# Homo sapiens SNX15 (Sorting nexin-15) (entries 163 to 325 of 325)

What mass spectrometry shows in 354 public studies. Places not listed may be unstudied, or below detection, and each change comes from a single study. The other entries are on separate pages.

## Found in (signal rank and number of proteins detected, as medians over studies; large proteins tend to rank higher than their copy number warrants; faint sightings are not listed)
- DLD-1 cells  #4800 of 9300 (2 studies, 4800 to 4900)
- pelvis  #3700 of 5400 (1 study)
- U937 cells  #4300 of 7300 (1 study)
- cancer cell lines  #4300 of 7300 (1 study)
- HAP1 cells  #4800 of 9000 (2 studies, 3800 to 5900)
- iPSC-derived myoblasts  #3800 of 5700 (1 study)
- NCI-H1568 cells  #4300 of 7200 (1 study)
- SW620 cells  #4200 of 6800 (3 studies, 4200 to 4500)
- hTERT RPE-1 cells  #4500 of 7800 (2 studies, 4200 to 4800)
- bronchial epithelial cells (Homo sapiens with Severe acute respiratory syndrome-related coronavirus)  #3800 of 5400 (1 study)
- MCF-7 cells  #4400 of 7600 (10 studies, middle half 3600 to 4900)
- RC-K8 cells  #4500 of 7800 (1 study)
- HFFF2 cells  #4200 of 6700 (1 study)
- SH-SY5Y cells  #4700 of 8400 (9 studies, middle half 4300 to 4900)
- Huh7 cells (Homo sapiens with SARS coronavirus)  #4200 of 6500 (1 study)
- SKOV3-IP1 cells  #4100 of 6300 (1 study)
- SNU-423 cells  #4200 of 6600 (1 study)
- A549 cells (Homo sapiens with Influenza A virus)  #4900 of 8800 (2 studies, 4700 to 5100)
- LNCaP AI cells  #4300 of 6700 (1 study)
- BJ-5ta cells  #4200 of 6400 (1 study)
- HEK293 cells  #4600 of 7700 (14 studies, middle half 4000 to 4900)
- SET-2 cells  #4000 of 5900 (1 study)
- microglia  #4500 of 7200 (1 study)
- mesangial cells  #4400 of 6800 (1 study)
- skin organoid epidermis  #4400 of 7100 (1 study)
- A2780 cells  #4600 of 7600 (2 studies, 3800 to 5400)
- glioblastoma  #4800 of 8300 (2 studies, 3300 to 6400)
- MDA-MB-468 cells  #4400 of 6700 (3 studies, 2700 to 4600)
- urothelial cells  #4600 of 7500 (1 study)
- MRC-5 cells  #4100 of 5900 (1 study)
- MRC-5 cells (Homo sapiens with Simian adenovirus Y25 with Severe acute respiratory syndrome coronavirus 2)  #4100 of 5900 (1 study)
- BLM cells  #4700 of 7700 (1 study)
- foreskin fibroblasts  #4500 of 7200 (1 study)
- induced pluripotent stem cells  #4700 of 7800 (7 studies, 3200 to 5400)
- iPSC-derived cardiac cells  #4400 of 6800 (1 study)
- Mast97 cells  #5000 of 8700 (1 study)
- U-87 MG cells  #4800 of 7900 (2 studies, 3700 to 5800)
- EA.hy926 cells  #4800 of 7900 (2 studies, 3600 to 6000)
- LP-1 cells  #4900 of 8100 (1 study)
- SNU-C5 cells (Homo sapiens with Escherichia coli)  #5200 of 9100 (1 study)
- Ishikawa cells  #4500 of 6800 (1 study)
- H441 cells  #4800 of 7700 (2 studies, 4400 to 5100)
- SNU-C5 cells  #4900 of 8000 (1 study)
- MIA PaCa-2 cells  #4800 of 7700 (2 studies, 4700 to 4900)
- liver metastasis  #4600 of 7000 (1 study)
- HFFF2 cells (Homo sapiens with Human betaherpesvirus 5)  #4500 of 6800 (1 study)
- kidney  #4400 of 6400 (1 study)
- pancreatic neuroendocrine neoplasm  #4600 of 7000 (1 study)
- QBI-293 cells  #4600 of 7000 (1 study)
- Huh7 cells  #5200 of 9000 (4 studies, 3200 to 6700)
- pancreatic cancer cells  #4600 of 7000 (2 studies, 4100 to 5100)
- iPSC-derived neuronal cells  #4800 of 7600 (1 study)
- prostate cancer cells  #5400 of 9600 (1 study)
- iPSC-derived cardiomyocytes  #4500 of 6500 (3 studies, 3100 to 6700)
- iPSC-derived neural cells  #5000 of 8300 (1 study)
- HT-29 cells  #5400 of 9400 (2 studies, 4600 to 6200)
- NALM-6 cells  #5000 of 8100 (1 study)
- urothelial cells (Homo sapiens with BK polyomavirus)  #4800 of 7500 (1 study)
- KCNR cells  #5200 of 8700 (1 study)
- kidney tubulointerstitium  #4600 of 6800 (1 study)
- Huh7 cells (Homo sapiens with MERS coronavirus)  #4600 of 6900 (1 study)
- breast  #4800 of 7300 (1 study)
- OCI-Ly1 cells  #5000 of 7900 (1 study)
- SEM cells  #5100 of 8100 (1 study)
- endothelial colony forming cells  #5200 of 8300 (1 study)
- synovial membrane  #4700 of 7000 (1 study)
- OV81.2 cells  #4800 of 7200 (1 study)
- cardiac endothelial cells  #5200 of 8400 (1 study)
- kidney endothelial cells  #5300 of 8500 (1 study)
- lung endothelial cells  #5300 of 8500 (1 study)
- MEG-01 cells  #5000 of 7400 (1 study)
- SK-N-BE(2) cells  #5100 of 7600 (1 study)
- SK-MEL-147 cells  #5200 of 8000 (1 study)
- fibroblasts  #5100 of 7600 (1 study)
- RKO cells  #5100 of 7400 (1 study)
- KYSE-270 cells  #5400 of 8300 (1 study)
- A431 cells  #5300 of 8000 (2 studies, 5000 to 5600)
- HFFF-TERT fibroblasts (Homo sapiens with human cytomegalovirus)  #5000 of 7300 (1 study)
- JJN-3 cells  #5500 of 8400 (1 study)
- embryoid bodies  #5000 of 7200 (1 study)
- Calu-3 cells (Homo sapiens with Severe acute respiratory syndrome coronavirus 2)  #5100 of 7400 (1 study)
- SK-MEL-28 cells  #6200 of 11000 (1 study)
- renal proximal tubular epithelial cells  #5200 of 7500 (1 study)
- HFFF-TERT fibroblasts (Homo sapiens with Human betaherpesvirus 5)  #5300 of 7800 (1 study)
- hippocampal graft (Homo sapiens with Mus musculus)  #5300 of 7600 (1 study)
- liver endothelial cells  #5600 of 8400 (1 study)
- HT-1080 cells  #5700 of 8500 (2 studies, 5500 to 5900)
- SU.86.86 cells  #5500 of 7900 (1 study)
- OPM-2 cells  #5600 of 8100 (1 study)
- blood outgrowth endothelial cells  #5700 of 8300 (1 study)
- NCI-H660 cells  #6100 of 9500 (1 study)
- ARPE-19 cells  #5700 of 8300 (1 study)
- kidney tubular epithelial cells  #6000 of 9200 (1 study)
- LNCaP cells  #6000 of 8800 (1 study)
- aortic endothelial cells  #5900 of 8600 (1 study)
- cultured cancer cells  #5800 of 8300 (1 study)
- T-REx-293 cells  #6000 of 8900 (1 study)

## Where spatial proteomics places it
- cytosol  U2OS cells, SGBS adipocytes, SGBS preadipocytes, A549 cells
- cytosol, including cytoskeleton  HCC827 cells, NCI-H322 cells

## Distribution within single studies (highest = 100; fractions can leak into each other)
- haematopoietic and lymphoid cancer cell lines 100, urinary tract cancer cells 69, liver cancer cell lines 67, autonomic ganglia cancer cell lines 66, down to biliary tract cancer cell lines 35
- TALL-104 cells 100, KARPAS-45 cells 90, Jurkat cells 88, PEER cells 85, down to Kasumi-9 cells 42
- COR-L24 cells 100, TT cells 74, KYSE-270 cells 29, SU.86.86 cells 22
- HLF cells 100, HLE cells 89, PLC/PRF/5 cells 83, SNU-387 cells 79, down to SNU-182 cells 40
- HLF cells 100, HLE cells 89, PLC/PRF/5 cells 84, SNU-387 cells 79, down to SNU-182 cells 40
- fractions of HEK293T cells: SEC61b-positive ER membrane vesicles 100, microsomes 38, whole 16

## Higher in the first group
- human A375 melanoma cells | gemcitabine (20 nM, 24 h) vs untreated | 1.6-fold (n=3)
- human A375 melanoma cells | vemurafenib (24 h) vs untreated | 1.7-fold (n=3)
- human cerebral organoids derived from stem cells | day 120 vs day 0 of differentiation | 1.6-fold (n=4)
- 10-week cortical organoids differentiated from human induced pluripotent stem cells vs human induced pluripotent stem cells (UCLiOO017-A-1 line) | cortical organoids (IDMA medium) vs undifferentiated iPSCs | 4.5-fold (n=3)
- 10-week cortical organoids differentiated from human induced pluripotent stem cells vs human induced pluripotent stem cells (UCLiOO017-A-1 line) | cortical organoids (BrainPhys medium) vs undifferentiated iPSCs | 2.8-fold (n=3)
- human HCC827 lung adenocarcinoma cells | gefitinib-resistant HCC827/GR vs parental HCC827 | 1.6-fold (n=3)
- human HCT116 cells with auxin-inducible degron-tagged UPF1 | auxin-induced UPF1 depletion (24 h) vs DMSO | 1.7-fold (n=4)
- human hiPSC-derived Ngn2-induced neurons vs human hiPSCs | Ngn2-induced neurons (18 days) vs hiPSCs | 4.6-fold (n=2)
- H9 human embryonic stem cells differentiating into induced neurons by NGN2 induction | day 1 vs day 0 of neuronal differentiation | 1.3-fold (n=2)
- H9 human embryonic stem cells differentiating into induced neurons by NGN2 induction | day 2 vs day 0 of neuronal differentiation | 1.6-fold (n=2)
- H9 human embryonic stem cells differentiating into induced neurons by NGN2 induction | day 4 vs day 0 of neuronal differentiation | 1.9-fold (n=2)
- H9 human embryonic stem cells differentiating into induced neurons by NGN2 induction | day 6 vs day 0 of neuronal differentiation | 2.5-fold (n=2); this study has 3 more such comparisons
- human iPSC-derived cells carrying doxycycline-inducible NGN2, cultured feeder-free | day 7 of neuronal induction vs undifferentiated iPSCs | 3.9-fold (n=3)
- human iPSC-derived cells carrying doxycycline-inducible NGN2, cultured feeder-free | day 14 of neuronal induction vs undifferentiated iPSCs | 3.8-fold (n=3)
- human KOLF2.1J iPSCs differentiated into neurons in culture | day 10 of neuronal differentiation vs undifferentiated iPSCs | 2-fold (n=5)
- human KOLF2.1J iPSCs differentiated into neurons in culture | day 14 of neuronal differentiation vs undifferentiated iPSCs | 2.3-fold (n=5)
- human KOLF2.1J iPSCs differentiated into neurons in culture | day 21 of neuronal differentiation vs undifferentiated iPSCs | 2.4-fold (n=5)
- human KOLF2.1J iPSCs differentiated into neurons in culture | day 28 of neuronal differentiation vs undifferentiated iPSCs | 2.1-fold (n=5)
- human jejunal enteroids derived from adult stem cells | apical-out suspension culture vs Matrigel culture, both in differentiation medium for 6 days | 3.2-fold (n=4)
- human K029A melanoma cells | chronic BRAF-inhibitor resistant vs parental, both DMSO-treated | 1.5-fold (n=3)
- immortalized human KM155C25 skeletal muscle satellite cells | differentiation day 4 (96 h) vs proliferating myoblasts (day -1) | 1.4-fold (n=3)
- human LNCaP cells grown in charcoal-stripped serum medium | 10 nM R1881 vs ethanol vehicle | 1.8-fold (n=3)
- human LUHMES cells differentiated towards neurons in culture | day 15 of differentiation vs day 0, wild type | 2.9-fold (n=3)
- human MCF10A cells | TGF-β1 (10 days) vs untreated | 1.4-fold (n=2)
- WHO grade I meningioma tumour tissue from patients | formalin-fixed paraffin-embedded vs fresh frozen preservation | 1.7-fold (n=8)
- human OMM2.5 uveal melanoma cells expressing Cas9 with a doxycycline-inducible CDS2 sgRNA | doxycycline-induced CDS2 knockout vs DMSO vehicle | 1.3-fold (n=3)
- human PC3 prostate cancer cells vs human RWPE-1 benign prostate epithelial cells | PC3 prostate cancer cells vs benign RWPE-1 cells, both in MEM | 1.8-fold (n=3)
- human ReNcell neural stem cells differentiated into neurons | day 3 vs day 0 of neuronal induction, 2D culture | 1.6-fold (n=2)
- human ReNcell neural stem cells differentiated into neurons | day 8 vs day 0 of neuronal induction, 2D culture | 2-fold (n=2)
- human ReNcell neural stem cells differentiated into neurons | day 18 vs day 0 of neuronal induction, 3D culture | 1.5-fold (n=2)
- human SH-SY5Y neuroblastoma cells | differentiated vs undifferentiated, wild type | 1.7-fold (n=3)
- human SH-SY5Y neuroblastoma cells | FT671 vs DMSO, undifferentiated | 2.5-fold (n=3)
- human U937 promonocytic cells | DON plus prostratin vs untreated | 1.4-fold (n=3)

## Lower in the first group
- primary B cells isolated from human peripheral blood and cultured | EBV infection (4 days) vs uninfected | 1.6-fold (n=3)
- primary B cells isolated from human peripheral blood and cultured | EBV infection (7 days) vs uninfected | 1.6-fold (n=3)
- primary B cells isolated from human peripheral blood and cultured | EBV infection (14 days) vs uninfected | 1.7-fold (n=3)
- surgically resected breast tissue from patients with triple-negative breast cancer | triple-negative breast tumor vs matched adjacent non-tumor tissue | 1.6-fold (n=9)
- cultured human cells | Toxoplasma gondii infection vs uninfected | quantified only in uninfected (n=6)
- human HEK293T cells | miR-34a vs negative control siRNA | 1.3-fold (n=5)
- human HEK293T cells | MG132 vs DMSO in cysteine-free medium | 1.5-fold (n=4)
- human iPSC-derived cardiomyocytes | day 60 vs day 5 of maturation, wild type | quantified only in WT day 5 (n=3)
- human Ff-I01 iPSCs differentiated into hepatocyte-like cells in 2D culture | day 17 of differentiation vs day 0 iPSCs | 1.8-fold (n=2)
- NP-40-soluble proteins of human K562 cells | heat shock (0 h recovery) vs mock shock | 1.4-fold (n=3)

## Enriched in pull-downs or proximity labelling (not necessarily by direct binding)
- immunoprecipitates from Dicer-knockout HEK293T cells stably expressing FLAG-HA-tagged human DICER | anti-HA DICER IP vs anti-MYC control IP, both mock-infected | quantified only in DICER IP mock (n=2, technical repeats)

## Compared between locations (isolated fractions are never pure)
- Homo sapiens A549 cells | late vs early endosomes, infected without amphotericin B | 1.5-fold lower (n=3)
- Homo sapiens CD4+ T cells | nucleus vs cytosol, resting cells | 2.3-fold lower (n=3)
- Homo sapiens CD4+ T cells | membrane/organelle fraction vs cytosol, resting cells | 1.7-fold lower (n=3)
- Homo sapiens HEK293F cells | nuclear fraction vs cytoplasmic fraction | quantified only in cytoplasm input (n=4)
- human HEK293T cells expressing cleavable epitope-tagged SEC61b | microsomes vs cell lysate | 2-fold higher (n=3)
- human neural stem cells | nucleus vs whole cell input | 1.5-fold lower (n=4)
- human neural stem cells | nucleus vs cytosol | 1.6-fold lower (n=4)

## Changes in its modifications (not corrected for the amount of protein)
- S201 phosphorylation (Q9NRS6): differentiated human SGBS adipocytes at day 12 | 2 µM rosiglitazone vs solvent control | 2.7-fold higher (n=4)
- S227 phosphorylation (Q9NRS6): human OVCAR5 ovarian cancer cells | cisplatin for 24 h vs untreated, V5-CT45 cells | 2.2-fold lower (n=4)
- S227 phosphorylation (Q9NRS6): human pluripotent stem cells differentiating into cerebral organoids | 8 days vs 0 min of differentiation | 1.3-fold higher (n=4)
- T148 phosphorylation (Q9NRS6): human NCI-H358 lung cancer cells | MRTX1257 (24 h) vs DMSO | 1.3-fold higher (n=4)
- T148 phosphorylation (Q9NRS6): human RPE1 epithelial cells | DYRK1B-SFB overexpression (doxycycline, 36 h) vs DYRK1B control line | 1.5-fold higher (n=2)
- T148 phosphorylation (Q9NRS6): human RPE-1 retinal pigment epithelial cells | DYRK1A(WT)-SFB overexpression vs parental | 1.8-fold higher (n=4)
- T148 phosphorylation (Q9NRS6): human RPE-1 retinal pigment epithelial cells | kinase-dead DYRK1A(K188R)-SFB vs wild-type DYRK1A-SFB overexpression | 2-fold lower (n=4)